# UGT1A3 – UDP-glucuronosyltransferase 1A3 in Homo sapiens

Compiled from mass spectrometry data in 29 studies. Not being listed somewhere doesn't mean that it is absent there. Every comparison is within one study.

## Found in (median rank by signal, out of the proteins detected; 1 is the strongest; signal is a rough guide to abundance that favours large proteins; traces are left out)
- primary hepatocytes [no. 460 of 4900 (3 studies, 280 to 1300)]
- urinary bladder [no. 520 of 1600 (1 study)]
- hepatocyte spheroids [no. 880 of 3200 (3 studies, 820 to 1100)]
- hepatocytes [no. 1400 of 3500 (7 studies, 710 to 1700)]
- liver [no. 1600 of 4900 (14 studies, middle half 1400 to 1900)]
- jejunal enterocytes [no. 3400 of 6200 (1 study)]
- jejunal mucosa [no. 4200 of 6400 (1 study)]

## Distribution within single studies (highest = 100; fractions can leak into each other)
- biliary tract cancer cell lines 100, kidney cancer cell lines 43, urinary tract cancer cells 11, stomach cancer cell lines 7, down to thyroid cancer cells 2

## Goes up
- 3D spheroids of primary human hepatocytes | serum-free substitute vs fetal bovine serum at seeding, 1 week culture | 1.6× (n=4)
- 3D spheroids of primary human hepatocytes | serum-free substitute vs fetal bovine serum at seeding, 3 weeks culture | 1.7× (n=4)
- human jejunal enteroids derived from adult stem cells | basal-out suspension culture vs Matrigel culture, both in differentiation medium for 6 days | quantified only in Basal-out enteroids (n=4)
- fresh-frozen tumour tissue from patients with liver or bile duct cancers | hepatocellular carcinoma vs intrahepatic cholangiocarcinoma on normal liver | 55× (n=6)
- human LNCaP cells | compound T (48 h) vs DMSO | 1.5× (n=3)

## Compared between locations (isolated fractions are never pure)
- Homo sapiens | hepatic stellate cells vs hepatocytes | quantified only in Hepatocytes (n=3)
- Homo sapiens | liver sinusoidal endothelial cells vs hepatocytes | quantified only in Hepatocytes (n=3)